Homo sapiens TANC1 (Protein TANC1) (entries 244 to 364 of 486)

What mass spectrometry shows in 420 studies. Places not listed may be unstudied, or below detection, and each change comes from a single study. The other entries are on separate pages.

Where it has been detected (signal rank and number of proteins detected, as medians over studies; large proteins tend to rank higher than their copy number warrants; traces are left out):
  Caco-2 cells (Homo sapiens with Severe acute respiratory syndrome coronavirus 2) | rank 3900 of 6300 (2 studies, 3200 to 4600)
  Jurkat cells | rank 4300 of 7600 (4 studies, 2500 to 5300)
  Calu-3 cells (Homo sapiens with Severe acute respiratory syndrome coronavirus 2) | rank 4300 of 7400 (3 studies, 2800 to 5000)
  myocardium | rank 3800 of 6000 (1 study)
  PC-3 cells | rank 4300 of 7500 (5 studies, 3700 to 5000)
  induced pluripotent stem cells | rank 4300 of 7200 (3 studies, 2300 to 6500)
  SK-MEL-2 cells | rank 4100 of 6600 (1 study)
  pancreas | rank 4000 of 6200 (1 study)
  tumor | rank 4000 of 6200 (1 study)
  OE33 cells | rank 3700 of 5500 (1 study)
  LS174T cells | rank 3900 of 6000 (1 study)
  intestinal epithelial cell monolayers | rank 3800 of 5500 (1 study)
  HepG2 cells | rank 4700 of 8200 (3 studies, 3100 to 5000)
  liver metastasis | rank 4400 of 7000 (1 study)
  granulosa cells | rank 4000 of 5700 (1 study)
  MFM223 and MDA-MB-231 cells | rank 4400 of 6900 (1 study)
  colorectal cancer organoids | rank 4200 of 6400 (1 study)
  cervical squamous cell carcinoma cells | rank 4200 of 6300 (1 study)
  HMC3 cells | rank 4800 of 8200 (1 study)
  Huh7 cells (Homo sapiens with MERS coronavirus) | rank 4500 of 6900 (1 study)
  Calu-3 cells | rank 4700 of 7400 (2 studies, 4500 to 4800)
  KCNR cells | rank 5100 of 8700 (1 study)
  cultured adipocytes | rank 4200 of 6000 (1 study)
  Mast97 cells | rank 5100 of 8700 (1 study)
  skin tumor | rank 4400 of 6500 (1 study)
  gastric cancer cell lines | rank 4700 of 7500 (1 study)
  DLD-1 cells | rank 5200 of 8900 (3 studies, 3200 to 5700)
  pancreatic tumor | rank 5000 of 8200 (2 studies, 4700 to 5300)
  ovarian tumor | rank 5300 of 8900 (1 study)
  HMy2.C1R cells | rank 4900 of 7700 (1 study)
  Huh7 cells (Homo sapiens with SARS coronavirus) | rank 4500 of 6500 (1 study)
  BJ-5ta cells | rank 4500 of 6400 (1 study)
  T-REx-293 cells | rank 5300 of 8900 (1 study)
  cultured cancer cells | rank 5400 of 8300 (1 study)
  SW1463 cells | rank 5500 of 8600 (1 study)
  Ewing sarcoma cells | rank 5100 of 7300 (1 study)
  MAST109 cells | rank 5600 of 8700 (1 study)
  Flp-In 293 cells | rank 5300 of 7700 (1 study)
  NCI-H660 cells | rank 6000 of 9500 (1 study)
  colorectal tumor | rank 5600 of 8000 (2 studies, 4200 to 6900)

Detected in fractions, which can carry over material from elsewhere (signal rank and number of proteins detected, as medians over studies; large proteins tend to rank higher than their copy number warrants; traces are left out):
  Jurkat cells, extracellular vesicles | rank 320 of 3600 (1 study)
  fibroblasts, organelles (Homo sapiens with Murine respirovirus) | rank 1700 of 6700 (1 study)
  fibroblasts, organelles | rank 1800 of 6700 (1 study)

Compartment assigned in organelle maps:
  cytosol, including cytoskeleton (UniProt gives postsynaptic density) | HCC827 cells, NCI-H322 cells, U251 cells

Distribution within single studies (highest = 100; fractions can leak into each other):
  pleura cancer cell lines 100, skin cancer cell lines 99, thyroid cancer cells 86, stomach cancer cell lines 84, down to haematopoietic and lymphoid cancer cell lines 36
  HCC70 cells 100, HCC1954 cells 96, HCC1937 cells 92, HCC1569 cells 76, down to BT-549 cells 51
  BT-20 cells 100, SUM149PT cells 66, HCC1143 cells 61, HCC1419 cells 60, down to T47D cells 47
  MDA-MB-453 cells 100, MDA-MB-468 cells 84, MDA-MB-231 cells 74, HCC1937 cells 69, down to BT-549 cells 45
  hepatic stellate cells 100, liver sinusoidal endothelial cells 83
  foreskin fibroblasts 100, embryoid bodies 68, induced pluripotent stem cells 51
  RKO cells 100, HT-29 cells 74, induced pluripotent stem cells 39
  SET-2 cells 100, UT-7 cells 30, HEL92.1.7 cells 19, ML-2 cells 12, down to SIG-M5 cells 1
  TMD5 cells 100, LC4-1 cells 87, CCRF-CEM cells 80, MOLT-17 cells 79, down to Kasumi-2 cells 14
  COR-L24 cells 100, KYSE-270 cells 25, SU.86.86 cells 5, TT cells 1
  HUVEC 100, iPSC-derived endothelial cells 57, induced pluripotent stem cells 5
  SK-N-AS cells 100, CAL-33 cells 79, HEK293T cells 22, Jurkat cells 13
  RPE1 cells 100, U2OS cells 71, HCT116 cells 53, HEK293T cells 45
  SNU-387 cells 100, PH5CH hepatocytes 62, Huh7 cells 59, SNU-182 cells 55, down to HLF cells 2
  A431 cells 100, BLM cells 98, SK-MEL-2 cells 98, NCI-H2030 cells 93, down to MCF7 cells 42
  AsPC-1 cells 100, PANC-1 cells 38, HPAC cells 37, SW1990 cells 32, down to Panc 10.05 cells 6
  LNCaP cells 100, HEK293 cells 14, U2OS cells 13, MCF7 cells 9, down to A549 cells 2
  SNU-387 cells 100, PH5CH cells 62, Huh7 cells 59, PH5CM-LTb1 cells 56, down to HLF cells 2
  MOLM-16 cells 100, K562 cells 33, NOMO-1 cells 11

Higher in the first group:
  osteogenic induction for 14 days vs growth medium (day 0), mock control cells — human ASC/TERT1 adipose-derived mesenchymal stem cells carrying an empty vector — 1.5-fold (n=3)
  embryoid body differentiation vs undifferentiated stem cells — embryoid bodies differentiated from human HS980 embryonic stem cells vs human HS980 embryonic stem cells — 1.6-fold (n=3)
  ATP5F1B knockout vs wild type — human HEK293 cells — 1.7-fold (n=3)
  induced hepatocytes vs iPSCs, both control — induced hepatocytes differentiated from human iPSCs in culture vs human induced pluripotent stem cells — 1.5-fold (n=5)
  day 1 vs day 0 of neuronal differentiation — H9 human embryonic stem cells differentiating into induced neurons by NGN2 induction — 1.5-fold (n=2)
  day 2 vs day 0 of neuronal differentiation — H9 human embryonic stem cells differentiating into induced neurons by NGN2 induction — 1.7-fold (n=2)
  day 4 vs day 0 of neuronal differentiation — H9 human embryonic stem cells differentiating into induced neurons by NGN2 induction — 1.8-fold (n=2)
  day 6 vs day 0 of neuronal differentiation — H9 human embryonic stem cells differentiating into induced neurons by NGN2 induction — 1.6-fold (n=2); this study has 3 more such comparisons
  day 60 vs day 5 of maturation, cTnC D65A mutant — human iPSC-derived cardiomyocytes — 2.3-fold (n=3)
  iPSC-derived endothelial cells (day 21) vs undifferentiated iPSCs — human iPSC-derived endothelial cells vs human induced pluripotent stem cells — 12-fold (n=3)
  day 17 of differentiation vs day 0 — human induced pluripotent stem cells differentiated into keratinocytes in culture — 3.2-fold (n=5)
  passage 0 vs day 17 of differentiation — human induced pluripotent stem cells differentiated into keratinocytes in culture — 2.4-fold (n=5)
  day 4 of differentiation vs day 0 iPSCs — human Ff-I01 iPSCs differentiated into hepatocyte-like cells in 2D culture — 3.1-fold (n=2)
  day 7 of differentiation vs day 0 iPSCs — human Ff-I01 iPSCs differentiated into hepatocyte-like cells in 2D culture — 1.7-fold (n=3)
  day 9 of differentiation vs day 0 iPSCs — human Ff-I01 iPSCs differentiated into hepatocyte-like cells in 2D culture — 1.5-fold (n=3)
  day 11 of differentiation vs day 0 iPSCs — human Ff-I01 iPSCs differentiated into hepatocyte-like cells in 2D culture — 2.1-fold (n=3); this study has 2 more such comparisons
  LNCaP prostate cancer cells vs benign RWPE-1 cells, both in MEM — human LNCaP prostate cancer cells vs human RWPE-1 benign prostate epithelial cells — 1.5-fold (n=3)
  tamoxifen-resistant (TAMR) cells with 4-hydroxytamoxifen vs parental cells in normal medium — human MCF7 breast cancer cells — 1.8-fold (n=3)
  palbociclib (7 days) vs DMSO, in serum-containing medium — human MDA-MB-231 breast cancer cells — 1.4-fold (n=2)
  doxycycline-induced EWSR1-FLI1 knockdown vs untreated — human MHH-ES-1 Ewing sarcoma cells with doxycycline-inducible EWSR1-FLI1 shRNA — 2.2-fold (n=3)
  IGF1 supplementation vs none, day 9 of differentiation — primary human myotubes differentiated in culture from skeletal muscle myoblasts in serum-free medium — 1.8-fold (n=4)
  day 10 vs day 1 of differentiation, with IGF1 — primary human myotubes differentiated in culture from skeletal muscle myoblasts in serum-free medium — 2.1-fold (n=4)
  EZH2 inhibitor vs DMSO — human OCI-Ly18 diffuse large B cell lymphoma cells — 1.7-fold (n=4)
  DOT1L inhibitor plus EZH2 inhibitor vs DMSO — human OCI-Ly18 diffuse large B cell lymphoma cells — 1.8-fold (n=4)
  long-term zinc treatment vs untreated — human PC-3 prostate cancer cells — 4-fold (n=3)
  ZNF217 knockout vs wild type — human RC-K8 lymphoma cell clones — 1.4-fold (n=4)
  retinoic acid in 10% FBS for 6 days vs undifferentiated — human SH-SY5Y neuroblastoma cells — 1.6-fold (n=3)
  retinoic acid then retinoic acid plus TPA in 10% FBS for 6 days vs undifferentiated — human SH-SY5Y neuroblastoma cells — 2.4-fold (n=3)

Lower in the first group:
  22Rv1 prostate cancer cells vs benign RWPE-1 cells, both in MEM — human 22Rv1 prostate cancer cells vs human RWPE-1 benign prostate epithelial cells — 2.5-fold (n=3)
  CR-1-31-B (10 nM, 36 h) vs DMSO — human A375 melanoma cells — 1.8-fold (n=4)
  BT-549 triple-negative breast cancer cells vs non-tumorigenic MCF-10A cells — human BT-549 breast cancer cells vs human MCF-10A breast epithelial cells — 3.5-fold (n=9)
  cortical organoids (IDMA medium) vs undifferentiated iPSCs — 10-week cortical organoids differentiated from human induced pluripotent stem cells vs human induced pluripotent stem cells (UCLiOO017-A-1 line) — quantified only in iPSC (n=3)
  FBL knockdown vs scrambled control, 48 h — cultured human cells — 1.5-fold (n=3)
  FBL knockdown vs scrambled control, 96 h — cultured human cells — 1.4-fold (n=3)
  30 days of differentiation vs undifferentiated stem cells — human neocortex-derived neuroepithelial stem cell cultures — 2.9-fold (n=3)
  60 days of differentiation vs undifferentiated stem cells — human neocortex-derived neuroepithelial stem cell cultures — 6.8-fold (n=3)
  90 days of differentiation vs undifferentiated stem cells — human neocortex-derived neuroepithelial stem cell cultures — 3.1-fold (n=3)
  120 days of differentiation vs undifferentiated stem cells — human neocortex-derived neuroepithelial stem cell cultures — 2.4-fold (n=2)
  rosiglitazone vs solvent control — adipocytes differentiated in culture from stromal vascular fraction cells of human subcutaneous adipose tissue — 1.7-fold (n=7)
  toxic epidermal necrolysis vs healthy skin — pan-cytokeratin-positive keratinocytes laser-microdissected from FFPE skin biopsies of people — 2.2-fold (n=5)
  HBO1 overexpression vs empty vector — human HEK293T cells — quantified only in vector control (n=3)
  DMAG-17 (3 days) vs untreated — proliferative early-passage human IMR90 lung fibroblasts — 1.7-fold (n=3)
  day 14 of neuronal induction vs undifferentiated iPSCs — human iPSC-derived cells carrying doxycycline-inducible NGN2, cultured feeder-free — 2-fold (n=3)
  iPSC 201B7 vs parental dermal fibroblasts — human induced pluripotent stem cells 201B7 vs human dermal fibroblasts HDF1388 in culture — 2.1-fold (n=3)
  day 7 of neuronal differentiation vs undifferentiated iPSCs — human KOLF2.1J iPSCs differentiated into neurons in culture — 2-fold (n=5)
  day 10 of neuronal differentiation vs undifferentiated iPSCs — human KOLF2.1J iPSCs differentiated into neurons in culture — 3.5-fold (n=5)
  day 14 of neuronal differentiation vs undifferentiated iPSCs — human KOLF2.1J iPSCs differentiated into neurons in culture — 5.6-fold (n=5)
  apical-out suspension culture vs Matrigel culture, both in differentiation medium for 6 days — human jejunal enteroids derived from adult stem cells — 3.1-fold (n=4)
  chronic BRAF-inhibitor resistant vs parental, both DMSO-treated — human K029A melanoma cells — 2.4-fold (n=3)
  day 15 of differentiation vs day 0, wild type — human LUHMES cells differentiated towards neurons in culture — 3.1-fold (n=3)
  IFNγ (250 U/ml, 48 h) vs untreated — human MD55A3 melanoma cells — 2.3-fold (n=2)
  day 3 vs day 0 of neuronal induction, 2D culture — human ReNcell neural stem cells differentiated into neurons — 2.3-fold (n=2)
  day 8 vs day 0 of neuronal induction, 2D culture — human ReNcell neural stem cells differentiated into neurons — 2.5-fold (n=2)
  day 18 vs day 0 of neuronal induction, 2D culture — human ReNcell neural stem cells differentiated into neurons — 1.6-fold (n=2)
  day 3 vs day 0 of neuronal induction, 3D culture — human ReNcell neural stem cells differentiated into neurons — 2-fold (n=2); this study has 2 more such comparisons
  rosiglitazone vs DMSO (8 days) — in vitro differentiated human SGBS adipocytes — 1.6-fold (n=3)
  differentiated vs undifferentiated, wild type — human SH-SY5Y neuroblastoma cells — 1.8-fold (n=3)
  TBXT-inhibiting DARPin D4 vs control DARPin E3_5, both with non-targeting sgRNA — human UM-Chor1 chordoma cells expressing Cas9 — 2.1-fold (n=3)